## Polar metabolites in kidney cortex of wild-type mice on a control diet

Kidney cortex was taken from adult male C57BL/6 wild-type mice that had eaten a vitamin A-sufficient control diet for 24 weeks after weaning, with an overnight fast before sacrifice. Small molecules were extracted in cold aqueous methanol and measured by liquid chromatography-mass spectrometry.

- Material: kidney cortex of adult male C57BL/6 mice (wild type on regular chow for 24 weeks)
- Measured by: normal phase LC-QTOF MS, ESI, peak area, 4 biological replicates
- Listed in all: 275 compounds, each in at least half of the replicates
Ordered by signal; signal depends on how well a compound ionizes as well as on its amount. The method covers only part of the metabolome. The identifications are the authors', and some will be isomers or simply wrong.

| name | seen in |
| --- | --- |
| Lactic acid | 4/4 |
| Taurine | 4/4 |
| Citric acid | 4/4 |
| Inosine | 4/4 |
| Gluconic acid | 4/4 |
| Nicotinuric acid | 4/4 |
| Cholesterol sulfate | 4/4 |
| UDP-galactose | 4/4 |
| UDP-N-acetylglucosamine | 4/4 |
| UDP-N-acetylgalactosamine | 4/4 |
| Aspartic acid | 4/4 |
| Malic acid | 4/4 |
| Xanthine | 4/4 |
| ADP-ribose | 4/4 |
| Pyroglutamic acid | 4/4 |
| Leucine or Isoleucine | 4/4 |
| N-Carbamoylaspartic acid | 4/4 |
| Tyrosine | 4/4 |
| NAD+ | 4/4 |
| Pyruvic acid | 4/4 |
| dGMP | 4/4 |
| UMP | 4/4 |
| Hexanoylglycine or N-Acetylleucine | 4/4 |
| Uridine | 4/4 |
| Uric acid | 4/4 |
| 2-Methylcitric acid | 4/4 |
| LPE 18:0 | 4/4 |
| Glucose | 4/4 |
| Indoxyl sulfate | 4/4 |
| Glutamine | 4/4 |
| Phenylacetylglycine | 4/4 |
| Uracil | 4/4 |
| Hydroxyisobutyric acid | 4/4 |
| Sarcosine | 4/4 |
| Erythrose | 4/4 |
| Alanine | 4/4 |
| Creatine | 4/4 |
| Purine | 4/4 |
| Tryptophan | 4/4 |
| Succinic acid | 4/4 |
| N-Acetylneuraminic acid | 4/4 |
| Methionine | 4/4 |
| 2-Methylmalic acid | 4/4 |
| Glycerol 2-phosphate | 4/4 |
| Glycerol 3-phosphate | 4/4 |
| Dihydroorotic acid | 4/4 |
| Allose | 4/4 |
| Allothreonine | 4/4 |
| IMP | 4/4 |
| N-Methylalanine | 4/4 |
| Fumaric acid | 4/4 |
| Glutathione | 4/4 |
| N-Acetylalanine | 4/4 |
| dTDP | 4/4 |
| GMP | 4/4 |
| Dehydroascorbic acid | 4/4 |
| Glycerophosphoethanolamine | 4/4 |
| Galactitol or Mannitol or Sorbitol | 4/4 |
| Docosahexaenoic acid | 4/4 |
| Phosphoethanolamine | 4/4 |
| Diacetyl | 4/4 |
| 2-Phosphoglyceric acid | 4/4 |
| Pantothenic acid | 4/4 |
| 3-Phosphoglyceric acid | 4/4 |
| Palmitic acid | 4/4 |
| Guanidinosuccinic acid | 4/4 |
| 2-Hydroxyglutaric acid | 4/4 |
| Proline | 4/4 |
| Ribose 5-phosphate | 4/4 |
| N-Acetylaspartic acid | 4/4 |
| Succinyladenosine | 4/4 |
| Sorbose or Psicose or Fructose | 4/4 |
| 3-Hydroxy-3-methylglutaric acid | 4/4 |
| 2-Oxoglutaric acid | 4/4 |
| Stearic acid | 4/4 |
| Glyceric acid | 4/4 |
| Taurodeoxycholic acid | 4/4 |
| FAD | 3/4 |
| Lumazine | 4/4 |
| Adipic acid | 4/4 |
| 2-Aminoadipic acid | 4/4 |
| N-Acetylglycine | 4/4 |
| N-Acetylglutamic acid | 4/4 |
| S-Adenosylhomocysteine | 4/4 |
| Methyl beta-D-galactoside | 4/4 |
| Bovinic acid | 4/4 |
| Hippuric acid | 4/4 |
| Linoleic acid | 4/4 |
| NADP+ | 4/4 |
| Melibiose | 3/4 |
| Mannose | 4/4 |
| Azelaic acid | 4/4 |
| Taurocholic acid | 4/4 |
| LPE 18:2 | 4/4 |
| Arachidonic acid | 4/4 |
| Glyoxylic acid | 4/4 |
| Citraconic acid or Itaconic acid | 4/4 |
| Ethylmalonic acid | 4/4 |
| N-Acetylasparagine | 4/4 |
| Sucrose | 4/4 |
| Malonic acid | 4/4 |
| Adenine | 4/4 |
| cis-Vaccenic acid | 4/4 |
| Oleic acid | 4/4 |
| Propiolic acid | 4/4 |
| 2-Hydroxy-3-methylpentanoic acid | 4/4 |
| Galactaric acid | 4/4 |
| Phosphoenolpyruvic acid | 4/4 |
| 5a-Tetrahydrocortisol | 4/4 |
| Arabitol or Ribitol or Xylitol | 4/4 |
| Aconitic acid | 3/4 |
| Thiosulfate | 4/4 |
| ADP-glucose | 4/4 |
| Glutaric acid | 4/4 |
| Malondialdehyde or Acrylic acid | 4/4 |
| 5-Hydroxyhexanoic acid | 4/4 |
| Dimethylglycine | 4/4 |
| Farnesyl diphosphate | 4/4 |
| Cysteine-S-sulfate | 4/4 |
| Glycolic acid | 4/4 |
| LTB4 | 4/4 |
| Lactose | 4/4 |
| Orotidine | 4/4 |
| Cysteinesulfinic acid | 4/4 |
| Hypotaurine | 4/4 |
| Ribose or Xylose or Lyxose | 4/4 |
| Acetoin or Butyric acid | 4/4 |
| Glucose 1-phosphate | 4/4 |
| Glucaric acid | 4/4 |
| Coenzyme A | 4/4 |
| 9-HODE or 13-HODE or 12,13-EpOME | 4/4 |
| Orotic acid | 2/4 |
| Histidine | 4/4 |
| dTDP-glucose | 4/4 |
| Maleamic acid | 4/4 |
| 3-Aminoisobutyric acid | 4/4 |
| EPA | 4/4 |
| delta-Valerolactone | 4/4 |
| 13-HPODE or 9-HPODE | 4/4 |
| 9,10-EpOME | 4/4 |
| Glucose 6-phosphate | 4/4 |
| Sulfite | 4/4 |
| Pyrrole-2-carboxylic acid | 4/4 |
| Thiourea | 4/4 |
| Erythrose 4-phosphate | 4/4 |
| Pimelic acid | 4/4 |
| 4-Acetamidobutanoic acid | 4/4 |
| GDP-glucose | 4/4 |
| Cysteic acid | 4/4 |
| Phenylacetic acid | 4/4 |
| GDP-mannose | 4/4 |
| CDP-choline | 4/4 |
| UDP | 4/4 |
| Fructose 2,6-bisphosphate | 4/4 |
| Cholic acid | 4/4 |
| Fructose 1,6-bisphosphate | 4/4 |
| 4-Hydroxyphenyllactic acid | 4/4 |
| Homovanillic acid | 4/4 |
| Docosapentaenoic acid | 4/4 |
| Xanthurenic acid | 4/4 |
| Protoporphyrin | 4/4 |
| Tetrahydrofolic acid | 4/4 |
| Thymidine | 4/4 |
| Suberic acid | 4/4 |
| Raffinose | 4/4 |
| Kynurenic acid | 4/4 |
| 3-Methylhistidine | 4/4 |
| Sedoheptulose 7-phosphate | 4/4 |
| Deoxyguanosine | 4/4 |
| meso-Tartaric acid or Tartaric acid | 4/4 |
| 5-Hydroxyisouric acid | 4/4 |
| N-Acetylglucosamine | 4/4 |
| N-Acetylserine | 4/4 |
| N-Acetylmannosamine | 4/4 |
| 4-Hydroxy-2-oxoglutaric acid | 4/4 |
| Methylglutarylcarnitine | 2/4 |
| Deoxyribose | 4/4 |
| 10-Hydroxydecanoic acid | 4/4 |
| Taurolithocholic acid | 4/4 |
| Menaquinone | 4/4 |
| Isopentenyladenine | 4/4 |
| Methylglyoxal | 2/4 |
| 3,4-Dihydroxyphenylacetic acid | 4/4 |
| Guanidinoacetic acid | 4/4 |
| Thiamine pyrophosphate | 4/4 |
| gamma-Linolenic acid | 4/4 |
| Biliverdin | 4/4 |
| alpha-Linolenic acid | 4/4 |
| dTMP | 4/4 |
| N-Acetylcysteine | 4/4 |
| Stachyose | 4/4 |
| Riboflavin | 4/4 |
| 2-Hydroxymyristic acid | 4/4 |
| Palmitoleic acid | 4/4 |
| S-Methylcysteine | 4/4 |
| 3-Hydroxyphenylacetic acid | 4/4 |
| Shikimic acid | 4/4 |
| 12-Hydroxydodecanoic acid | 4/4 |
| Kynurenine | 4/4 |
| Adrenoyl ethanolamide | 4/4 |
| Propionic acid | 4/4 |
| 2-Hydroxyphenylacetic acid | 4/4 |
| 3-Hydroxykynurenine | 3/4 |
| Glycocholic acid | 4/4 |
| Dihomo-gamma-linolenic acid | 4/4 |
| FA 20:3 | 4/4 |
| Cysteine | 4/4 |
| Mead acid | 4/4 |
| 3-Dehydroshikimic acid | 3/4 |
| GDP | 4/4 |
| Caffeic acid | 4/4 |
| Resorcinol | 4/4 |
| LPA | 4/4 |
| 3-Methyl-2-oxopentanoic acid or Mevalolactone | 4/4 |
| Benzoic acid | 4/4 |
| Homogentisic acid | 4/4 |
| Cytidine | 4/4 |
| FA 12:1 | 4/4 |
| N-Acetylphenylalanine | 4/4 |
| Estradiol | 4/4 |
| 8-iso-PGF2a | 4/4 |
| 3-Hydroxybenzaldehyde | 4/4 |
| Mevalonic acid | 2/4 |
| 2',4'-Dihydroxyacetophenone | 4/4 |
| Fructose 6-phosphate | 4/4 |
| Lithocholic acid | 4/4 |
| Succinic anhydride | 4/4 |
| Quinic acid | 4/4 |
| 15-Deoxy-delta12,14-prostaglandin J2 | 4/4 |
| Ophthalmic acid | 4/4 |
| Melilotic acid | 4/4 |
| MG 18:1 | 4/4 |
| Ricinoleic acid | 3/4 |
| dTTP | 4/4 |
| Caprylic acid | 4/4 |
| Myristic acid | 4/4 |
| 3'-Sialyllactose | 4/4 |
| Ferulic acid | 3/4 |
| MHPG | 4/4 |
| Maleic acid | 4/4 |
| Lipoic acid | 4/4 |
| Maleimide | 4/4 |
| FA 20:2 | 4/4 |
| MG 20:4 | 4/4 |
| Quinolinic acid | 4/4 |
| Pipecolic acid | 4/4 |
| Histidinol | 4/4 |
| CDP | 4/4 |
| 2-Hydroxypyridine | 4/4 |
| 2-Methyladenosine | 4/4 |
| Dihydroxyacetone phosphate | 4/4 |
| Glyceraldehyde 3-phosphate | 4/4 |
| Saccharopine | 4/4 |
| Dihydrofolic acid | 3/4 |
| Heptadecanoic acid | 3/4 |
| Myristoleic acid | 4/4 |
| GABA | 4/4 |
| 2-Oxobutyric acid | 2/4 |
| Bilirubin | 3/4 |
| 3-Hydroxyanthranilic acid | 4/4 |
| Sorbic acid | 4/4 |
| Benzyl alcohol | 4/4 |
| Ribothymidine | 4/4 |
| FA 17:1 | 4/4 |
| Deoxyadenosine | 2/4 |
| Tryptophol | 3/4 |
| MG 0:0/18:2/0:0 | 4/4 |
| Folic acid | 4/4 |
| Phylloquinone | 4/4 |
| Indole-3-acetic acid | 4/4 |
| 5-Hydroxylysine | 2/4 |
| Anthranilic acid | 4/4 |
| FA 19:1 | 4/4 |
| Phosphocreatine | 4/4 |
| Serotonin | 2/4 |

Lactate, taurine and citrate lead the list, which fits the kidney's role in taurine handling and the oxidative metabolism of the proximal tubule. Nucleotide sugars such as UDP-galactose and UDP-N-acetylglucosamine also rank high. Ranking is by peak area, so it reflects how well each compound ionizes as well as how much is present.